**Mus musculus Ebf3, Transcription factor COE3**

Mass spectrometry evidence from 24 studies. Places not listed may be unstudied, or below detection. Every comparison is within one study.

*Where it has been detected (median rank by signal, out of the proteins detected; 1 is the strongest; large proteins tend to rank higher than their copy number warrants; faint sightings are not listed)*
NSC-34 cells | #1300 of 6300 (1 study)
tail tendon | #860 of 2300 (1 study)
GT1-7 cells | #1400 of 4200 (1 study)
muscle stem cells | #2600 of 5900 (2 studies, 1600 to 3600)
NIH-3T3 cells | #2700 of 6200 (2 studies, 1300 to 4100)
Neuro-2a cells | #2400 of 3500 (1 study)
retina | #3400 of 6500 (2 studies, 3000 to 3900)
brown adipose tissue | #3300 of 6100 (3 studies, 2900 to 5300)
cardiomyocytes | #3500 of 5500 (1 study)
spermatocytes | #4200 of 7000 (1 study)
adipose tissue | #4100 of 6500 (1 study)
embryonic fibroblasts | #4600 of 7900 (4 studies, 2200 to 5200)
subcutaneous adipose tissue | #5900 of 8700 (1 study)

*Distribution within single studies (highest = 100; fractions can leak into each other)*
fractions of neural stem cells: nucleus 100, cytosol 34, whole 24

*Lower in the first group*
GATA-2 -77 enhancer mutant vs wild type [FACS-sorted blood progenitor cells from mice]: 3.5× (n=3)
4 weeks vs 1 week of age [brain of C57BL/6J mice]: 5.6× (n=9)
zygotene vs leptotene spermatocytes [sorted male germ cells from mouse testis]: 20× (n=3)

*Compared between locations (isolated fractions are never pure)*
nucleus vs whole cell input [mouse neural stem cells]: 3.9× higher (n=4)
nucleus vs cytosol [mouse neural stem cells]: 2.5× higher (n=4)

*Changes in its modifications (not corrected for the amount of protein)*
S466 and/or S468 phosphorylation (O08791): dexamethasone vs untreated, both insulin-stimulated [mouse 3T3-L1 adipocytes differentiated in culture]: 1.8× lower (n=4)
S466 and/or S468 phosphorylation (O08791): TNF vs untreated, both insulin-stimulated [mouse 3T3-L1 adipocytes differentiated in culture]: 3.9× lower (n=4)
S466 and/or S468 phosphorylation (O08791): TNF vs untreated, both unstimulated [mouse 3T3-L1 adipocytes differentiated in culture]: 2.8× lower (n=4)